## ECI2 Enoyl-CoA delta isomerase 2, peroxisomal, Arabidopsis thaliana

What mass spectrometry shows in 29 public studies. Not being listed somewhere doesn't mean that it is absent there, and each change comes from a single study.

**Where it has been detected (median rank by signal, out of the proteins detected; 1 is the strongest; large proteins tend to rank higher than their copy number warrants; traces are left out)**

* seed — no. 1000 of 4600 (2 studies, 870 to 1200)
* root — no. 1800 of 5700 (6 studies, 1100 to 3400)
* cell suspension culture — no. 1800 of 4800 (1 study)
* shoot — no. 2200 of 6000 (3 studies, 1100 to 3000)
* seedling — no. 2100 of 5000 (9 studies, middle half 1800 to 2400)
* rosette — no. 2000 of 4000 (2 studies, 1400 to 2700)
* whole plant — no. 2500 of 4800 (4 studies, 2100 to 5400)
* cultured cells — no. 2700 of 5100 (2 studies, 1800 to 3700)

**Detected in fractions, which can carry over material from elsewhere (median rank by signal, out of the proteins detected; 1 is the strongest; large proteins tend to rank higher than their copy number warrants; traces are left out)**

* cell suspension culture, soluble fraction — no. 870 of 6000 (1 study)
* seed, monosomes — no. 1100 of 6300 (1 study)

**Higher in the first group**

* pNHP1 line vs wild type — leaves of 28-day-old Arabidopsis thaliana plants — 1.6× (n=3)
* var1-1 mutant vs wild type, under cold stress at 12 °C — whole Arabidopsis thaliana plants — 2.6× (n=3)

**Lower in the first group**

* phosphate vs phosphate-starved — Arabidopsis thaliana suspension cell cultures — 1.7× (n=4)
* 72 h white light vs 0 h (etiolated) — whole seedlings of Arabidopsis thaliana Col-0 grown 3 days in the dark — 1.7× (n=3)
* 96 h white light vs 0 h (etiolated) — whole seedlings of Arabidopsis thaliana Col-0 grown 3 days in the dark — 1.9× (n=3)
* nitrogen starvation vs control with nitrogen — Arabidopsis thaliana Col-0 plants — 1.8× (n=4)
* nitrogen starvation vs control with nitrogen, in atg5 knockout — Arabidopsis thaliana plants — 1.9× (n=4)

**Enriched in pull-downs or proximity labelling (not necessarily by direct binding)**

* mRACE pull-down of MTF-labelled mitochondria vs wild-type negative control, seedlings — mRACE affinity purifications from seedlings of Arabidopsis thaliana — 2.2× (n=4)